glyA1 Serine hydroxymethyltransferase 1 in Pseudomonas aeruginosa [Q9HTE9]

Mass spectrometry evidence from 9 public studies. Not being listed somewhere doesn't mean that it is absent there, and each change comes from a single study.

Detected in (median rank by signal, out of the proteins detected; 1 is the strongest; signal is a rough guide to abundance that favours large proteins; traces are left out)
cultured cells (Pseudomonas aeruginosa with Pseudomonas phage phiKZ) | no. 190 of 3300 (1 study)
cultured cells (Pseudomonas aeruginosa with Pseudomonas phage WCHPA-P1) | no. 880 of 3400 (1 study)
cultured cells | no. 1400 of 3500 (8 studies, middle half 890 to 1600)

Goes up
Pseudomonas aeruginosa cultured in LB medium to early stationary phase; oxaborole-resistant mutant 5 vs wild type: 2.1-fold (n=4)
Pseudomonas aeruginosa cultured in LB medium to early stationary phase; oxaborole-resistant mutant 7 vs wild type: 2-fold (n=4)
Pseudomonas aeruginosa cultured in LB medium to early stationary phase; oxaborole-resistant mutant 11 vs wild type: 1.5-fold (n=4)

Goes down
Pseudomonas aeruginosa UCBPP-PA14 cells in MOPS minimal medium; nutrient-replete growth vs 48 h nitrogen starvation: 6.3-fold (n=4)